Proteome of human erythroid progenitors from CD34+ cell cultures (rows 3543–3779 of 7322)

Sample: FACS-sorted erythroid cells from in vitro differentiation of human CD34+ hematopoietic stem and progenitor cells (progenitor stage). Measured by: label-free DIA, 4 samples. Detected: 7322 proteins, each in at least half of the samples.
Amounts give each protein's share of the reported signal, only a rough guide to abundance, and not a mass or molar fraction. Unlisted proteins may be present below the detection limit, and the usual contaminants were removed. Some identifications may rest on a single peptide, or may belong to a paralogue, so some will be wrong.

rank	gene	accession	description	share (ppm)	seen in
3543	SFSWAP	Q12872	Splicing factor, suppressor of white-apricot homolog	24	4/4
3544	MTRES1	Q9P0P8	Mitochondrial transcription rescue factor 1	24	4/4
3545	CRIPT	Q9P021	Cysteine-rich PDZ-binding protein	24	4/4
3546	MRPS14	O60783	Small ribosomal subunit protein uS14m	24	4/4
3547	HEBP2	Q9Y5Z4	Heme-binding protein 2	24	4/4
3548	EEF1AKMT2	Q5JPI9	EEF1A lysine methyltransferase 2	24	4/4
3549	SUGP1	Q8IWZ8	SURP and G-patch domain-containing protein 1	24	4/4
3550	GIT1	Q9Y2X7	ARF GTPase-activating protein GIT1	24	4/4
3551	TRIOBP	Q9H2D6	TRIO and F-actin-binding protein	24	4/4
3552	TRAPPC5	Q8IUR0	Trafficking protein particle complex subunit 5	24	4/4
3553	GOLM2	Q6P4E1	Protein GOLM2	24	4/4
3554	SMPD4	Q9NXE4	Sphingomyelin phosphodiesterase 4	24	4/4
3555	VIRMA	Q69YN4	Protein virilizer homolog	24	4/4
3556	SMG1	Q96Q15	Serine/threonine-protein kinase SMG1	24	4/4
3557	GDI1	P31150	Rab GDP dissociation inhibitor alpha	24	4/4
3558	ZMYND8	Q9ULU4	MYND-type zinc finger-containing chromatin reader ZMYND8	24	4/4
3559	TAF9	Q16594	Transcription initiation factor TFIID subunit 9	24	4/4
3560	CNOT9	Q92600	CCR4-NOT transcription complex subunit 9	24	4/4
3561	EMC8	O43402	ER membrane protein complex subunit 8	24	4/4
3562	NHLRC2	Q8NBF2	NHL repeat-containing protein 2	24	4/4
3563	STARD7	Q9NQZ5	StAR-related lipid transfer protein 7, mitochondrial	24	4/4
3564	CCZ1B/CCZ1	P86790	Vacuolar fusion protein CCZ1 homolog B	24	4/4
3565	DPP9	Q86TI2	Dipeptidyl peptidase 9	24	4/4
3566	CALCOCO2	Q13137	Calcium-binding and coiled-coil domain-containing protein 2	24	4/4
3567	SGO2	Q562F6	Shugoshin 2	24	4/4
3568	BROX	Q5VW32	BRO1 domain-containing protein BROX	24	4/4
3569	TBC1D4	O60343	TBC1 domain family member 4	24	4/4
3570	RSRC1	Q96IZ7	Serine/Arginine-related protein 53	24	4/4
3571	ZNF598	Q86UK7	E3 ubiquitin-protein ligase ZNF598	24	4/4
3572	FAM32A	Q9Y421	Protein FAM32A	24	4/4
3573	ABHD6	Q9BV23	Monoacylglycerol lipase ABHD6	24	4/4
3574	SCAMP4	Q969E2	Secretory carrier-associated membrane protein 4	24	4/4
3575	GRN	P28799	Progranulin	24	4/4
3576	NUP35	Q8NFH5	Nucleoporin NUP35	24	4/4
3577	MBD3	O95983	Methyl-CpG-binding domain protein 3	24	4/4
3578	TBPL1	P62380	TATA box-binding protein-like 1	24	4/4
3579	ARFGEF2	Q9Y6D5	Brefeldin A-inhibited guanine nucleotide-exchange protein 2	24	4/4
3580	ATE1	O95260	Arginyl-tRNA--protein transferase 1	24	4/4
3581	YIPF3	Q9GZM5	Protein YIPF3	24	4/4
3582	NOL11	Q9H8H0	Nucleolar protein 11	24	4/4
3583	ZC3H13	Q5T200	Zinc finger CCCH domain-containing protein 13	24	4/4
3584	ARMC6	Q6NXE6	Armadillo repeat-containing protein 6	24	4/4
3585	TAOK1	Q7L7X3	Serine/threonine-protein kinase TAO1	24	4/4
3586	VAV1	P15498	Proto-oncogene vav	24	4/4
3587	BCR	P11274	Breakpoint cluster region protein	24	4/4
3588	IDH3G	P51553	Isocitrate dehydrogenase [NAD] subunit gamma, mitochondrial	24	4/4
3589	TRAPPC1	Q9Y5R8	Trafficking protein particle complex subunit 1	24	4/4
3590	MAP2K4	P45985	Dual specificity mitogen-activated protein kinase kinase 4	24	4/4
3591	ANKRD28	O15084	Serine/threonine-protein phosphatase 6 regulatory ankyrin repeat subunit A	24	4/4
3592	SLC1A4	P43007	Neutral amino acid transporter A	24	4/4
3593	PARVB	Q9HBI1	Beta-parvin	24	4/4
3594	BCL2L1	Q07817	Bcl-2-like protein 1	24	4/4
3595	PSMG3	Q9BT73	Proteasome assembly chaperone 3	24	4/4
3596	PPP4C	P60510	Serine/threonine-protein phosphatase 4 catalytic subunit	24	4/4
3597	CHMP3	Q9Y3E7	Charged multivesicular body protein 3	24	4/4
3598	HDGFL3	Q9Y3E1	Hepatoma-derived growth factor-related protein 3	24	4/4
3599	NSUN5	Q96P11	28S rRNA (cytosine-C(5))-methyltransferase	24	4/4
3600	DHX29	Q7Z478	ATP-dependent RNA helicase DHX29	24	4/4
3601	GOSR2	A0A1W2PPG1	Isoform of O14653, Golgi SNAP receptor complex member 2	24	4/4
3602	GPN1	Q9HCN4	GPN-loop GTPase 1	23	4/4
3603	RABEP1	Q15276	Rab GTPase-binding effector protein 1	23	4/4
3604	VAMP3	Q15836	Vesicle-associated membrane protein 3	23	4/4
3605	COX11	Q9Y6N1	Cytochrome c oxidase assembly protein COX11, mitochondrial	23	4/4
3606	ATP2C1	P98194	Calcium-transporting ATPase type 2C member 1	23	4/4
3607	AAGAB	Q6PD74	Alpha- and gamma-adaptin-binding protein p34	23	4/4
3608	COG5	Q9UP83	Conserved oligomeric Golgi complex subunit 5	23	4/4
3609	WDR48	Q8TAF3	WD repeat-containing protein 48	23	4/4
3610	TFCP2	Q12800	Alpha-globin transcription factor CP2	23	4/4
3611	NT5DC2	Q9H857	5'-nucleotidase domain-containing protein 2	23	4/4
3612	PEX14	O75381	Peroxisomal membrane protein PEX14	23	4/4
3613	SCAMP2	O15127	Secretory carrier-associated membrane protein 2	23	4/4
3614	TTC9C	Q8N5M4	Tetratricopeptide repeat protein 9C	23	4/4
3615	SP140L	Q9H930	Nuclear body protein SP140-like protein	23	4/4
3616	PPM1B	O75688	Protein phosphatase 1B	23	4/4
3617	RBM6	P78332	RNA-binding protein 6	23	4/4
3618	TMEM63A	O94886	Mechanosensitive cation channel TMEM63A	23	4/4
3619	ENPP3	O14638	Ectonucleotide pyrophosphatase/phosphodiesterase family member 3	23	4/4
3620	ZBTB11	O95625	Zinc finger and BTB domain-containing protein 11	23	4/4
3621	TCF25	Q9BQ70	Ribosome quality control complex subunit TCF25	23	4/4
3622	PITPNA	Q00169	Phosphatidylinositol transfer protein alpha isoform	23	4/4
3623	CTDSPL2	Q05D32	CTD small phosphatase-like protein 2	23	4/4
3624	INTS10	Q9NVR2	Integrator complex subunit 10	23	4/4
3625	ARHGAP18	Q8N392	Rho GTPase-activating protein 18	23	4/4
3626	TAX1BP3	O14907	Tax1-binding protein 3	23	4/4
3627	TEX10	Q9NXF1	Testis-expressed protein 10	23	4/4
3628	PDE6D	O43924	Retinal rod rhodopsin-sensitive cGMP 3',5'-cyclic phosphodiesterase subunit delta	23	4/4
3629	ZNF687	Q8N1G0	Zinc finger protein 687	23	4/4
3630	HSPA13	P48723	Heat shock 70 kDa protein 13	23	4/4
3631	ROCK1	Q13464	Rho-associated protein kinase 1	23	4/4
3632	PLPP1	O14494	Phospholipid phosphatase 1	23	4/4
3633	CCDC97	Q96F63	Coiled-coil domain-containing protein 97	23	4/4
3634	CENPC	Q03188	Centromere protein C	23	4/4
3635	PTER	Q96BW5	N-acetyltaurine hydrolase	23	4/4
3636	AGO1	Q9UL18	Protein argonaute-1	23	4/4
3637	MED19	A0JLT2	Mediator of RNA polymerase II transcription subunit 19	23	4/4
3638	TRMT2A	Q8IZ69	tRNA (uracil-5-)-methyltransferase homolog A	23	4/4
3639	NT5C3A	Q9H0P0	Cytosolic 5'-nucleotidase 3A	23	4/4
3640	WASH3P/WASH2P	C4AMC7	Putative WAS protein family homolog 3	23	4/4
3641	MOV10	Q9HCE1	Helicase MOV-10	23	4/4
3642	UTP6	Q9NYH9	U3 small nucleolar RNA-associated protein 6 homolog	23	4/4
3643	SDHAF4	Q5VUM1	Succinate dehydrogenase assembly factor 4, mitochondrial	23	4/4
3644	BMP2K	Q9NSY1	BMP-2-inducible protein kinase	23	4/4
3645	LEMD2	Q8NC56	LEM domain-containing protein 2	23	4/4
3646	DOCK2	Q92608	Dedicator of cytokinesis protein 2	23	4/4
3647	MTIF2	P46199	Translation initiation factor IF-2, mitochondrial	23	4/4
3648	CDYL	Q9Y232	Chromodomain Y-like protein	23	4/4
3649	ABHD16A	O95870	Phosphatidylserine lipase ABHD16A	23	4/4
3650	LSM1	O15116	U6 snRNA-associated Sm-like protein LSm1	23	4/4
3651	HAUS4	Q9H6D7	HAUS augmin-like complex subunit 4	23	4/4
3652	OCIAD2	Q56VL3	OCIA domain-containing protein 2	23	4/4
3653	PRSS57	Q6UWY2	Serine protease 57	23	4/4
3654	CLASP1	Q7Z460	CLIP-associating protein 1	23	4/4
3655	GLA	P06280	Alpha-galactosidase A	23	4/4
3656	FNTB	P49356	Protein farnesyltransferase subunit beta	23	4/4
3657	FGD3	Q5JSP0	FYVE, RhoGEF and PH domain-containing protein 3	23	4/4
3658	NIPBL	Q6KC79	Nipped-B-like protein	23	4/4
3659	PDRG1	Q9NUG6	p53 and DNA damage-regulated protein 1	23	4/4
3660	NOP9	Q86U38	Nucleolar protein 9	23	4/4
3661	DNAJA4	Q8WW22	DnaJ homolog subfamily A member 4	23	4/4
3662	MVK	Q03426	Mevalonate kinase	23	4/4
3663	CHD5	Q8TDI0	Chromodomain-helicase-DNA-binding protein 5	23	4/4
3664	FCER1G	P30273	High affinity immunoglobulin epsilon receptor subunit gamma	23	4/4
3665	EIF2D	P41214	Eukaryotic translation initiation factor 2D	23	4/4
3666	SH3KBP1	Q96B97	SH3 domain-containing kinase-binding protein 1	23	4/4
3667	RAB32	Q13637	Ras-related protein Rab-32	23	4/4
3668	MRPL10	Q7Z7H8	Large ribosomal subunit protein uL10m	23	4/4
3669	AKAP1	Q92667	A-kinase anchor protein 1, mitochondrial	23	4/4
3670	TRMT13	Q9NUP7	tRNA:m(4)X modification enzyme TRM13 homolog	23	4/4
3671	GCSH	P23434	Glycine cleavage system H protein, mitochondrial	23	4/4
3672	ASPSCR1	Q9BZE9	Tether containing UBX domain for GLUT4	23	4/4
3673	MGME1	Q9BQP7	Mitochondrial genome maintenance exonuclease 1	23	4/4
3674	SCPEP1	Q9HB40	Retinoid-inducible serine carboxypeptidase	23	4/4
3675	PTPN18	Q99952	Tyrosine-protein phosphatase non-receptor type 18	23	4/4
3676	TAMM41	Q96BW9	Phosphatidate cytidylyltransferase, mitochondrial	23	4/4
3677	SCFD2	Q8WU76	Sec1 family domain-containing protein 2	22	4/4
3678	GPR107	G5E994	Isoform of Q5VW38, G protein-coupled receptor 107, isoform CRA_c	22	4/4
3679	HMOX2	P30519	Heme oxygenase 2	22	4/4
3680	SYF2	O95926	Pre-mRNA-splicing factor SYF2	22	4/4
3681	SLC30A5	Q8TAD4	Proton-coupled zinc antiporter SLC30A5	22	4/4
3682	DUS3L	Q96G46	tRNA-dihydrouridine(47) synthase [NAD(P)(+)]-like	22	4/4
3683	SCML2	Q9UQR0	Sex comb on midleg-like protein 2	22	4/4
3684	TJP2	Q9UDY2	Tight junction protein 2	22	4/4
3685	SCRIB	Q14160	Protein scribble homolog	22	4/4
3686	GATM	P50440	Glycine amidinotransferase, mitochondrial	22	4/4
3687	DDX52	Q9Y2R4	Probable ATP-dependent RNA helicase DDX52	22	4/4
3688	BCL9	O00512	B-cell CLL/lymphoma 9 protein	22	4/4
3689	TMEM165	Q9HC07	Putative divalent cation/proton antiporter TMEM165	22	4/4
3690	TSPAN13	O95857	Tetraspanin-13	22	4/4
3691	CIP2A	Q8TCG1	Protein CIP2A	22	4/4
3692	RP2	O75695	Protein XRP2	22	4/4
3693	FNDC3A	Q9Y2H6	Fibronectin type-III domain-containing protein 3A	22	4/4
3694	SPTAN1	Q13813	Spectrin alpha chain, non-erythrocytic 1	22	4/4
3695	TYW5	A2RUC4	tRNA wybutosine-synthesizing protein 5	22	4/4
3696	CCDC167	Q9P0B6	Coiled-coil domain-containing protein 167	22	4/4
3697	IL18	Q14116	Interleukin-18	22	4/4
3698	EHBP1L1	Q8N3D4	EH domain-binding protein 1-like protein 1	22	4/4
3699	KITLG	P21583	Kit ligand	22	4/4
3700	LPXN	O60711	Leupaxin	22	4/4
3701	ANKRD36C/ANKRD36B	Q5JPF3	Ankyrin repeat domain-containing protein 36C	22	3/4
3702	ATAD2	Q6PL18	ATPase family AAA domain-containing protein 2	22	4/4
3703	TASOR	Q9UK61	Protein TASOR	22	4/4
3704	BRD1	O95696	Bromodomain-containing protein 1	22	4/4
3705	ERLIN1	O75477	Erlin-1	22	4/4
3706	VPS45	Q9NRW7	Vacuolar protein sorting-associated protein 45	22	4/4
3707	GOLGA2	Q08379	Golgin subfamily A member 2	22	4/4
3708	RABGGTA	Q92696	Geranylgeranyl transferase type-2 subunit alpha	22	4/4
3709	CEBPB	P17676	CCAAT/enhancer-binding protein beta	22	4/4
3710	MED23	Q9ULK4	Mediator of RNA polymerase II transcription subunit 23	22	4/4
3711	KNSTRN	Q9Y448	Small kinetochore-associated protein	22	4/4
3712	TRIM13	O60858	E3 ubiquitin-protein ligase TRIM13	22	4/4
3713	UBE2Z	Q9H832	Ubiquitin-conjugating enzyme E2 Z	22	4/4
3714	RAMAC	Q9BTL3	RNA guanine-N7 methyltransferase activating subunit	22	4/4
3715	SURF4	O15260	Surfeit locus protein 4	22	4/4
3716	BLOC1S4	Q9NUP1	Biogenesis of lysosome-related organelles complex 1 subunit 4	22	4/4
3717	CASP6	P55212	Caspase-6	22	4/4
3718	RPL26L1	Q9UNX3	Ribosomal protein uL24-like	22	4/4
3719	PTGR1	Q14914	Prostaglandin reductase 1	22	4/4
3720	MACROH2A2	Q9P0M6	Core histone macro-H2A.2	22	4/4
3721	ATPAF1	Q5TC12	ATP synthase mitochondrial F1 complex assembly factor 1	22	4/4
3722	RSRC2	Q7L4I2	Arginine/serine-rich coiled-coil protein 2	22	4/4
3723	GINS1	Q14691	DNA replication complex GINS protein PSF1	22	4/4
3724	CCDC51	Q96ER9	Mitochondrial potassium channel	22	4/4
3725	BCL7C	Q8WUZ0	B-cell CLL/lymphoma 7 protein family member C	22	4/4
3726	CNOT10	Q9H9A5	CCR4-NOT transcription complex subunit 10	22	4/4
3727	AP1S2	P56377	AP-1 complex subunit sigma-2	22	4/4
3728	COMMD3	Q9UBI1	COMM domain-containing protein 3	22	4/4
3729	STAM2	O75886	Signal transducing adapter molecule 2	22	4/4
3730	MIS18A	Q9NYP9	Protein Mis18-alpha	22	4/4
3731	PTGS1	P23219	Prostaglandin G/H synthase 1	22	4/4
3732	C19orf47	Q8N9M1	Uncharacterized protein C19orf47	22	4/4
3733	TOR1AIP2	Q8NFQ8	Torsin-1A-interacting protein 2	22	4/4
3734	ANAPC1	Q9H1A4	Anaphase-promoting complex subunit 1	22	4/4
3735	UTP20	O75691	Small subunit processome component 20 homolog	22	4/4
3736	DPAGT1	Q9H3H5	UDP-N-acetylglucosamine--dolichyl-phosphate N-acetylglucosaminephosphotransferase	22	4/4
3737	SPEN	Q96T58	Msx2-interacting protein	22	4/4
3738	ZCCHC3	Q9NUD5	Zinc finger CCHC domain-containing protein 3	22	4/4
3739	AVEN	Q9NQS1	Cell death regulator Aven	22	4/4
3740	RPP25L	Q8N5L8	Ribonuclease P protein subunit p25-like protein	22	4/4
3741	STAT5B	P51692	Signal transducer and activator of transcription 5B	22	4/4
3742	CHD1L	Q86WJ1	Chromodomain-helicase-DNA-binding protein 1-like	22	4/4
3743	ITGAL	P20701	Integrin alpha-L	22	4/4
3744	ELOA	A0A024RAC6	Isoform of Q14241, Elongin-A	22	4/4
3745	PF4	P02776	Platelet factor 4	22	4/4
3746	NIT1	Q86X76	Deaminated glutathione amidase	22	4/4
3747	GPHN	Q9NQX3	Gephyrin	22	4/4
3748	ZBTB8OS	Q8IWT0	Protein archease	22	4/4
3749	HSP90AB3P	Q58FF7	Putative heat shock protein HSP 90-beta-3	22	4/4
3750	PPP4R3B	Q5MIZ7	Serine/threonine-protein phosphatase 4 regulatory subunit 3B	22	4/4
3751	GSTZ1	A0A0A0MR33	Isoform of O43708, Maleylacetoacetate isomerase	22	4/4
3752	hCG_1984214	I3L0E3	HCG1984214, isoform CRA_a	22	4/4
3753	AGFG2	O95081	Arf-GAP domain and FG repeat-containing protein 2	22	4/4
3754	TRMT6	Q9UJA5	tRNA (adenine(58)-N(1))-methyltransferase non-catalytic subunit TRM6	22	4/4
3755	DDX10	Q13206	Probable ATP-dependent RNA helicase DDX10	22	4/4
3756	BLOC1S3	Q6QNY0	Biogenesis of lysosome-related organelles complex 1 subunit 3	22	4/4
3757	GSTM2	P28161	Glutathione S-transferase Mu 2	22	4/4
3758	RNF24	Q9Y225	RING finger protein 24	22	4/4
3759	EEF2K	O00418	Eukaryotic elongation factor 2 kinase	22	4/4
3760	ASMTL	O95671	Probable bifunctional dTTP/UTP pyrophosphatase/methyltransferase protein	22	4/4
3761	BOLA1	Q9Y3E2	BolA-like protein 1	22	4/4
3762	TRAPPC4	Q9Y296	Trafficking protein particle complex subunit 4	22	4/4
3763	ZFYVE19	Q96K21	Abscission/NoCut checkpoint regulator	22	4/4
3764	MRPL32	Q9BYC8	Large ribosomal subunit protein bL32m	22	4/4
3765	SNX27	Q96L92	Sorting nexin-27	22	4/4
3766	MGMT	P16455	Methylated-DNA--protein-cysteine methyltransferase	21	4/4
3767	MARK3	P27448	MAP/microtubule affinity-regulating kinase 3	21	4/4
3768	MPHOSPH6	Q99547	M-phase phosphoprotein 6	21	4/4
3769	URB1	O60287	Nucleolar pre-ribosomal-associated protein 1	21	4/4
3770	VKORC1	Q9BQB6	Vitamin K epoxide reductase complex subunit 1	21	4/4
3771	LMBRD1	Q9NUN5	Lysosomal cobalamin transport escort protein LMBD1	21	4/4
3772	GPATCH11	Q8N954	G patch domain-containing protein 11	21	4/4
3773	PUM2	Q8TB72	Pumilio homolog 2	21	4/4
3774	TMEM87A	Q8NBN3	Transmembrane protein 87A	21	4/4
3775	TSC22D4	Q9Y3Q8	TSC22 domain family protein 4	21	4/4
3776	STK4	Q13043	Serine/threonine-protein kinase 4	21	4/4
3777	CD34	P28906	Hematopoietic progenitor cell antigen CD34	21	4/4
3778	PPP2R5A	Q15172	Serine/threonine-protein phosphatase 2A 56 kDa regulatory subunit alpha isoform	21	4/4
3779	MRPL47	Q9HD33	Large ribosomal subunit protein uL29m	21	4/4